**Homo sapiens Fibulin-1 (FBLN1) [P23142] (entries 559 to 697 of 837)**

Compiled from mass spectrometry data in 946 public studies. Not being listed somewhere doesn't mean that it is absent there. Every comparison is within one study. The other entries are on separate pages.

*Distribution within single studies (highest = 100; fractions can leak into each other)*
* thyroid cancer cells 100, endometrium cancer cell lines 69, urinary tract cancer cells 67, bone cancer cell lines 65, down to prostate cancer cell lines 20
* HCC1187 cells 100, HCC1569 cells 79, HCC70 cells 54, SK-BR-3 cells 44, down to LCC2 cells 22
* BT-20 cells 100, MDA-MB-157 cells 74, HCC1143 cells 68, CAL-51 cells 46, down to MCF7 cells 21
* HCC2157 cells 100, MDA-MB-231 cells 50, HCC1599 cells 39, MDA-MB-468 cells 38, down to SUM185PE cells 26
* foreskin fibroblasts 100, induced pluripotent stem cells 73, embryoid bodies 42
* induced pluripotent stem cells 100, RKO cells 17, HT-29 cells 8
* embryoid bodies 100, foreskin fibroblasts 80, embryonic stem cells 41
* embryoid bodies 100, foreskin fibroblasts 44, embryonic stem cells 25
* ECRF24 cells 100, Caki-2 cells 12
* COG-LL-355h cells 100, Kasumi-10 cells 95, TALL-104 cells 94, ALL-PO cells 89, down to TANOUE cells 11
* COR-L24 cells 100, KYSE-270 cells 65, SU.86.86 cells 39
* MIA PaCa-2 cells 100, AsPC-1 cells 68, Hs 766T cells 26, PL45 cells 26
* foreskin fibroblasts 100
* fibroblastic foci 100, mature scar 20, lung alveoli 12
* fractions of trophectoderm stem cells: extracellular vesicles 100, whole 80, nanovesicles 24
* SK-N-AS cells 100, CAL-33 cells 39, HEK293T cells 22, Jurkat cells 9
* white adipose tissue 100, stromal vascular fraction 82
* SNU-182 cells 100, SNU-387 cells 91, Huh7 cells 90, HuH-6 cells 82, down to HLF cells 16
* cancer-associated fibroblasts culture medium 100, lung cancer cell lines culture medium 24, colorectal cancer cell lines culture medium 18, pancreatic cancer cell lines culture medium 18
* SNU-182 cells 100, PH5CM-LTb1 cells 92, SNU-387 cells 91, Huh7 cells 90, down to HLF cells 16
* NCI-H1437 cells culture medium 100, NCI-H23 cells culture medium 15, NCI-H1975 cells culture medium 11
* gastric tumor stroma 100, gastric tumor tissue immune cells 12, gastric tumor tissue 10
* T47D cells mitochondria 100, MDA-MB-231 cells mitochondria 14, MCF-12F cells mitochondria 3
* fractions of aorta: anion exchange early peak 100, anion exchange late peak 34, whole extract 13
* fractions of aorta: anion exchange late peak 100, whole extract 40, heparin cation exchange peak 21
* fractions of MDA-MB-231 cells: large extracellular vesicles 100, small extracellular vesicles 65, motile vesicles 12, blebbisomes 8

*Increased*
* 6 Gy irradiation (48 h) vs untreated, in PBRM1 knockout cells — human 1BR3-hTERT immortalized fibroblasts — 2.5-fold (n=2)
* PR8 wild-type influenza A virus infection vs mock — human A549 cells — 1.8-fold (n=6)
* PR8 virus with NS1 F103/M106 infection vs mock — human A549 cells — 2.2-fold (n=6)
* MDM2 knockout vs non-targeting control, both infected with SARS-CoV-2 — human A549 lung adenocarcinoma cells expressing ACE2 and H2B-mRFP, infected with SARS-CoV-2 — 12-fold (n=4)
* doxycycline-induced EWSR1-FLI1 knockdown vs untreated — human A673 Ewing sarcoma cells with doxycycline-inducible EWSR1-FLI1 shRNA — 2.3-fold (n=3)
* triciribine (6 h) vs DMSO (6 h) — human ALL-SIL T-cell acute lymphoblastic leukemia cells — 1.4-fold (n=4)
* Alzheimer's disease vs age-matched controls — angular gyrus of human brain, sarkosyl-insoluble fraction — 1.8-fold (n=44)
* ulcerative colitis affected area vs control — ascending colon biopsies from pediatric patients — 1.7-fold (n=30)
* osteogenic induction for 14 days vs growth medium (day 0), mock control cells — human ASC/TERT1 adipose-derived mesenchymal stem cells carrying an empty vector — 2.1-fold (n=3)
* osteogenic induction for 14 days vs growth medium (day 0), control shRNA cells — human ASC/TERT1 adipose-derived mesenchymal stem cells carrying a control shRNA vector — 1.6-fold (n=3)
* third trimester vs first trimester, unassisted conception — blood plasma of women with a live birth after infertility — 1.9-fold (n=4)
* gastric carcinoma after surgery vs healthy controls — low molecular weight protein fraction of human serum — 1.6-fold (n=13)
* 4 months after COVID-19 vs acute phase — serum from human adults depleted of abundant proteins — 1.9-fold (n=16)
* 100 µM paraquat (24 h) vs untreated — primary human brain microvascular endothelial cells expanded in culture — 2.2-fold (n=3)
* SARS-CoV-2 infection vs mock, both vehicle-treated — primary normal human bronchial epithelial cells (NHBE) grown in culture — 3.6-fold (n=6)
* tazemetostat vs DMSO, wild-type HIV-1 infection — human CD4+ T cells infected in vitro with wild-type HIV-1 — 1.8-fold (n=6)
* day 43 vs day 0 of differentiation — human cerebral organoids derived from stem cells — 1.7-fold (n=4)
* doxycycline-induced EWSR1-FLI1 knockdown vs untreated — human CHLA-10 Ewing sarcoma cells with doxycycline-inducible EWSR1-FLI1 shRNA — 1.7-fold (n=3)
* inflamed Crohn's disease vs non-IBD control — colon mucosa from surgical resections of humans — 2.4-fold (n=8)
* differentiated cells vs stem cells — differentiated epithelial cells of human colon organoids grown in vitro vs stem cells of human colon organoids grown in vitro — 2.6-fold (n=3)
* colorectal cancer vs adenoma — colorectal carcinoma tissue vs colorectal adenoma tissue — 3.7-fold (n=30)
* L37AY40A mutant anastellin (30 µM, 24 h) vs untreated — conditioned basal media from primary human coronary artery smooth muscle cells — 1.5-fold (n=3)
* embryoid body differentiation vs undifferentiated stem cells — embryoid bodies differentiated from human H9 embryonic stem cells vs human H9 embryonic stem cells — 2.4-fold (n=3)
* embryoid body differentiation vs undifferentiated stem cells — embryoid bodies differentiated from human HS980 embryonic stem cells vs human HS980 embryonic stem cells — 3.9-fold (n=3)
* doxycycline-induced EWSR1-FLI1 knockdown vs untreated — human EW-1 Ewing sarcoma cells with doxycycline-inducible EWSR1-FLI1 shRNA — 1.7-fold (n=3)
* doxycycline-induced EWSR1-ERG knockdown vs untreated — human EW-3 Ewing sarcoma cells with doxycycline-inducible EWSR1-ERG shRNA — 1.6-fold (n=3)
* doxycycline-induced EWSR1-FLI1 knockdown vs untreated — human EW-7 Ewing sarcoma cells with doxycycline-inducible EWSR1-FLI1 shRNA — 3.1-fold (n=3)
* cerebral amyloid angiopathy vs non-demented controls (Braak 0-3) — frontal cortex tissue homogenates from human donors — 2.2-fold (n=5)
* differentiated glioma cells vs glioma stem-like cells — conditioned medium of patient-derived human glioblastoma cell lines MGG4, MGG6 and MGG8 — 12-fold (n=3)
* chloroquine vs untreated — human Hap1 cells — 2-fold (n=2)
* chloroquine vs untreated, both DDI2 knockout — human Hap1 cells — 1.9-fold (n=2)
* ATTR amyloidosis vs AL amyloidosis — formalin-fixed paraffin-embedded endomyocardial biopsies from human heart — 3.4-fold (n=28)
* non-peripartum cardiomyopathy vs healthy donors — left ventricular myocardium of adult women — 1.8-fold (n=4)
* chronic heat stress 39 °C for 1 day vs 37 °C, wild type — human HEK293T cells — 1.6-fold (n=3)
* chronic heat stress 39 °C for 4 days vs 37 °C, wild type — human HEK293T cells — 4.2-fold (n=3)
* chronic heat stress 39 °C for 1 day vs 37 °C, Hsp90α knockout — human HEK293T cells — 2.1-fold (n=3)
* chronic heat stress 39 °C for 4 days vs 37 °C, Hsp90α knockout — human HEK293T cells — 2.8-fold (n=3)
* chronic heat stress 39 °C for 4 days vs 37 °C, Hsp90β knockout — human HEK293T cells — 2.4-fold (n=3)
* testosterone, follistatin and myokine cocktail combined vs untreated — human embryonic stem cell-derived skeletal muscle myotubes (GENEA016 line) differentiated in culture — 2-fold (n=3)
* elesclomol with CuCl2 vs vehicle (DMSO) — human HT-1080 fibrosarcoma cells — 2.2-fold (n=3)
* PHD2 and GSTP1 double knockout vs control — human HT29 colorectal cancer cells — 1.6-fold (n=3)
* 10 mM FAC with copper vs untreated — human Huh7 hepatoma cells — 1.7-fold (n=4)
* hydrogen peroxide (2 h, lysed 24 h later) vs untreated — proliferative early-passage human IMR90 lung fibroblasts — 1.9-fold (n=3)
* replicative senescence vs proliferative — human IMR90 lung fibroblasts — 1.8-fold (n=4)
* differentiation time point 10 vs time point 1 — human iPSC-derived NGN2-induced glutamatergic neurons — 4.6-fold (n=2)
* FAM134A/B/C, TEX264 and CCPG1 quintuple knockout vs wild type — day-12 induced neurons derived from human H9 embryonic stem cells — 1.4-fold (n=3)
* ATG12 knockout vs wild type — day-12 induced neurons derived from human H9 embryonic stem cells — 1.5-fold (n=3)
* day 4 of differentiation vs day 0 iPSCs — human Ff-I01 iPSCs differentiated into hepatocyte-like cells in 2D culture — 1.4-fold (n=2)
* day 7 of differentiation vs day 0 iPSCs — human Ff-I01 iPSCs differentiated into hepatocyte-like cells in 2D culture — 2.2-fold (n=3)
* day 9 of differentiation vs day 0 iPSCs — human Ff-I01 iPSCs differentiated into hepatocyte-like cells in 2D culture — 5.6-fold (n=3)
* day 11 of differentiation vs day 0 iPSCs — human Ff-I01 iPSCs differentiated into hepatocyte-like cells in 2D culture — 11-fold (n=3); this study has 3 more such comparisons
* pitavastatin (24 h) vs DMSO, in LacZ-expressing cells — chronically BRAF-inhibitor adapted human K029A melanoma cells — 2.1-fold (n=3)
* imatinib-resistant ImR vs parental K562, both drug-free — human K562 chronic myeloid leukemia cells and their imatinib-resistant derivative ImR — 1.4-fold (n=4)
* day 34 vs day 22 of differentiation — kidney organoids differentiated from human induced pluripotent stem cells — 2.6-fold (n=3)
* severe alcohol-related hepatitis vs healthy liver — RIPA-soluble protein fraction of human liver tissue — 9.2-fold (n=11)
* alcohol-related cirrhosis vs healthy liver — RIPA-soluble protein fraction of human liver tissue — 4.6-fold (n=11)
* 25% cell-free amniotic fluid vs none, both with TGFb — human LX2 hepatic stellate cells — 3.3-fold (n=3)
* long-term estrogen-deprived (LTED) cells in their own estrogen-free medium vs parental cells in normal medium — human MCF7 breast cancer cells — 2.9-fold (n=3)
* talazoparib (50 nM, 48 h) vs DMSO — human MEL202 uveal melanoma cells with SF3B1 R625G mutation — 1.3-fold (n=3)
* doxycycline-induced EWSR1-FLI1 knockdown vs untreated — human MHH-ES-1 Ewing sarcoma cells with doxycycline-inducible EWSR1-FLI1 shRNA — 3.7-fold (n=3)
* E14 (1 µM, 18 h) vs DMSO — human MM.1S multiple myeloma cells — 1.8-fold (n=4)
* chronic rhinosinusitis without nasal polyps vs control — nasal secretions of human adults — 2.4-fold (n=23)
* HPV8-E7 wild type vs empty vector — culture supernatant of human N/TERT keratinocytes grown on fibronectin — 4.6-fold (n=6)
* BCL2 inhibitor (72 h) vs DMSO — human high-grade serous ovarian cancer cells — 2.6-fold (n=3)
* RMC-7977 (168 h) vs DMSO — human PANC-1 pancreatic cancer cells — 3.8-fold (n=3)
* acinar cell carcinoma vs normal — formalin-fixed paraffin-embedded pancreas tissue from people — 6.6-fold (n=9)
* pancreatoblastoma vs normal — formalin-fixed paraffin-embedded pancreas tissue from people — 5.6-fold (n=9)
* pancreatic ductal adenocarcinoma vs normal — formalin-fixed paraffin-embedded pancreas tissue from people — 14-fold (n=9)
* 500 nM brequinar (7 days) vs DMSO — human PaTu-8902 pancreatic cancer cells — 1.4-fold (n=3)
* 5 uM brequinar (7 days) vs DMSO — human PaTu-8902 pancreatic cancer cells — 1.5-fold (n=3)
* doxycycline-induced EWSR1-FLI1 knockdown vs untreated — human POE Ewing sarcoma cells with doxycycline-inducible EWSR1-FLI1 shRNA — 3.4-fold (n=3)
* doxycycline-induced EWSR1-FLI1 knockdown vs untreated — human RD-ES Ewing sarcoma cells with doxycycline-inducible EWSR1-FLI1 shRNA — 1.5-fold (n=3)
* doxycycline-induced EWSR1-FLI1 knockdown vs untreated — human RH-1 Ewing sarcoma cells with doxycycline-inducible EWSR1-FLI1 shRNA — 2.1-fold (n=3)
* 10 µM TBBPA vs DMSO (8 days) — in vitro differentiated human SGBS adipocytes — 2.1-fold (n=4)
* differentiated vs undifferentiated, wild type — human SH-SY5Y neuroblastoma cells — 1.7-fold (n=3)
* retinoic acid in 10% FBS for 6 days vs undifferentiated — human SH-SY5Y neuroblastoma cells — 4.2-fold (n=3)
* retinoic acid then retinoic acid plus TPA in 10% FBS for 6 days vs undifferentiated — human SH-SY5Y neuroblastoma cells — 2.7-fold (n=3)
* retinoic acid in 3% FBS for 6 days vs undifferentiated — human SH-SY5Y neuroblastoma cells — 3.7-fold (n=3)
* retinoic acid then retinoic acid plus TPA in 3% FBS for 6 days vs undifferentiated — human SH-SY5Y neuroblastoma cells — 3-fold (n=3)
* keloid scar vs adjacent normal skin — normal skin tissue adjacent to keloid scars from patients — 2.5-fold (n=6)
* VZV infection (30 h) vs uninfected — human SK-N-BE2 neuroblastoma cells — 1.6-fold (n=4)
* DOT1L inhibitor plus EZH2 inhibitor vs DMSO — human SU-DHL-6 diffuse large B cell lymphoma cells — 1.7-fold (n=4)
* hypoxia vs normoxia, both at pH 7.4 — human SW1222 colorectal cancer cells — 1.7-fold (n=3)
* hypoxia vs normoxia, both at pH 6.4 — human SW1222 colorectal cancer cells — 1.8-fold (n=3)
* early-onset Alzheimer's disease vs age-matched cognitively unimpaired younger controls — post-mortem middle temporal lobe grey matter from human donors — 1.8-fold (n=11)
* MVA infection (4 h) vs mock-infected (4 h) — PMA-differentiated human THP-1 macrophages — 2.4-fold (n=2)
* MVA infection (12 h) vs mock-infected (12 h) — PMA-differentiated human THP-1 macrophages — 4.4-fold (n=2)
* MVA infection with cytosine arabinoside (12 h) vs mock-infected (12 h) — PMA-differentiated human THP-1 macrophages — 4.1-fold (n=2)
* heat-inactivated MVA (12 h) vs mock-infected (12 h) — PMA-differentiated human THP-1 macrophages — 1.8-fold (n=2)
* PMA-differentiated M0 macrophages vs undifferentiated THP-1 monocytes — PMA-differentiated human THP-1 macrophages vs human THP-1 cells — 3.3-fold (n=3)
* CKD stage 5 vs healthy controls — urine of adult people — 2-fold (n=6)
* CKD stage 5 vs CKD stage 1 — urine of adult people — 4.6-fold (n=9)
* recipients 4 weeks after transplantation vs donors before transplantation — urine of people in living kidney transplantation — 2.6-fold (n=23)
* reconditioning with whole blood vs decellularized — tissue-engineered human veins — 1.6-fold (n=15)

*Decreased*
* 22Rv1 prostate cancer cells vs benign RWPE-1 cells, both in MEM — human 22Rv1 prostate cancer cells vs human RWPE-1 benign prostate epithelial cells — 2.3-fold (n=3)
* A922500 (DGAT1 inhibitor, 72 h) vs untreated — human A375 melanoma cells — 6.8-fold (n=3)
* SARS-CoV-2 infection (24 h) vs uninfected — human A549-ACE2 cells — 1.5-fold (n=2)
* adrenocortical tumour vs normal adrenal tissue — adrenal gland tissue from children — 3.5-fold (n=32)
* about 26 weeks vs about 20 weeks of gestation — albumin-depleted amniotic fluid from pregnant women — 1.6-fold (n=7)
* about 31-33 weeks vs about 20 weeks of gestation — albumin-depleted amniotic fluid from pregnant women — 2-fold (n=7)
* term vs second trimester gestation — extracellular vesicles isolated from human amniotic fluid — 4.1-fold (n=6)
* severe calcific aortic stenosis vs non-stenotic controls — aortic valve tissue from human patients — 1.6-fold (n=9)
* SARS-CoV-2 infection vs mock — primary human brain astrocytes cultured from healthy cortical tissue — 1.9-fold (n=3)
* HIV-1 and SARS-CoV-2 co-infection vs mock — primary human brain astrocytes cultured from healthy cortical tissue — 2.3-fold (n=3)
* EBV infection (4 days) vs uninfected — primary B cells isolated from human peripheral blood and cultured — 3.1-fold (n=3)
* EBV infection (7 days) vs uninfected — primary B cells isolated from human peripheral blood and cultured — 3.3-fold (n=3)
* EBV infection (14 days) vs uninfected — primary B cells isolated from human peripheral blood and cultured — 2.4-fold (n=3)
* rare dermatological genetic disease patients vs control patients — blood plasma from adult human patients with a rare dermatological genetic disease vs blood plasma from adult human control patients — 1.9-fold (n=5)
* activated platelet-rich plasma vs platelet-poor plasma — blood plasma fractions of elderly patients after depletion of abundant proteins — 1.5-fold (n=32)
* 7 days storage vs immediate processing, citrate tube — large extracellular vesicles isolated from blood plasma of healthy adults — 7.9-fold (n=3)
* COVID-19 patients vs healthy controls — high-abundance-protein-depleted serum from adult humans — 1.3-fold (n=7)
* 3 months postpartum vs third trimester of pregnancy — serum from mothers in a mother-infant cohort — 3-fold (n=22)
* CHIR99021 vs untreated — concentrated conditioned medium of human bone marrow-derived multipotent stromal cells cultured in serum-free medium — 1.7-fold (n=4)